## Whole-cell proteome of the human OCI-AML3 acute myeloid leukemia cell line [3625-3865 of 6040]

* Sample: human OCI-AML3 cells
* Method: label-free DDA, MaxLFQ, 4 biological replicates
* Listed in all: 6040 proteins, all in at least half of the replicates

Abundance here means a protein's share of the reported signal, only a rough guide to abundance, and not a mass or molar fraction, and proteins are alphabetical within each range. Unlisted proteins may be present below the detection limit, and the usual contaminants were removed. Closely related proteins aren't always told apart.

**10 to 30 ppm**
ABHD16A; ACTR10; ALG5; ALKBH5; ANKRD27; APLP2; ARHGAP9; ARL6IP4; ARMCX3; ARPC1A; ARSB; ATP6AP2; ATP6V1D; BECN1; BNIP1.
BORCS7; BRD7; BUB1B; BUD13; BUD23; C11orf68; CAMK2G; CAPN7; CARS2; CCNA2; CDC20; CDC45; CDCA2; CDK7; CDK9.
CDS2; CENPB; CEP43; CEP55; CEP85; CETN2; CHEK1; CHMP5; CLCN7; CLEC16A; CLN6; CLTCL1; CMAS; CMTR1; CNOT7.
CNTRL; COA3; COG7; COMMD1; COMMD10; COPS7A; COX15; CRLF3; CUSTOS; DCTN3; DENND1A; DENND1C; DNAJA4; DNAJC17; DNAJC19.
DOCK5; DOCK7; DOK1; DPH2; DRG2; DSN1; DUSP3; ECI2; ELL; ELMOD2; ERAL1; ERC1; ERCC6L; FASTKD5; FN3KRP.
FRY; FXR2; FYCO1; GAS7; GIPC1; GNAQ; GOLGA5; GPATCH8; GSTM3; HACL1; HAUS6; HDAC6; HECTD3; HIGD2A; HS2ST1.
HSBP1; IRF3; IRGQ; ISCU; ITSN1; KAT8; KCMF1; KDELR1; KHDC4; KIAA1143; KIAA2013; KIF20A; KIF23; KIN; LGALS9.
LNPK; LRRC58; LRWD1; MAEA; MAFG; MAX; MBOAT7; MCM3AP; MED14; MED15; MED16; MED23; METTL2B/METTL2A; MGME1; MICU2.
MKRN2; MMAB; MMP14; MOB3A; MORF4L2; MPHOSPH8; MRM1; MROH1; MRPL10; MRPL18; MRPL28; MRPS14; MRPS28; MT-ATP8; MTCL2.
MYD88; NAAA; NCAPH2; NDUFA3; NDUFB8; NIBAN1; NOP10; NSD2; NSMCE2; NSRP1; NT5C3A; NUB1; NUDT16; OSBPL9; PAG1.
PATL1; PAXBP1; PBXIP1; PCLAF; PHACTR3; PNKP; POLE4; POLR2G; POLR3E; POM121; PPP2R5A; PPP2R5E; PRAG1; PRC1; PREPL.
PSD4; PSTPIP1; PTPRE; PURA; PXK; RAB24; RAB5A; RAB9A; RABL3; RAD18; RAP2B; RCL1; RDH11; RDH14; RIOX1.
RMDN3; RMND1; RNF113A; RNF123; RXRB; SAAL1; SAP30; SCAF1; SCARB1; SCARB2; SDF2; SELENOF; SELENOH; SFXN4; SLC7A1.
SLMAP; SLX9; SMG1; SPAST; SPTY2D1; SQLE; SRP19; STK11IP; STRN3; STX18; SYNRG; TAF4; TBC1D13; TGFB1; TIGAR.
TIMM17B; TIMM21; TMED8; TMEM126A; TMEM41B; TMEM97; TNFAIP2; TOPBP1; TOR1A; TRABD; TRAPPC12; TRAPPC5; TREX1; TTK; TUBA4A.
UBE2R2; UBXN6; UNC119B; USP16; USP36; VPS36; VWA8; WDR4; YTHDC2; YTHDF1; ZAP70; ZBTB7A; ZBTB7B; ZNF106; ZNF330.
ZNF787.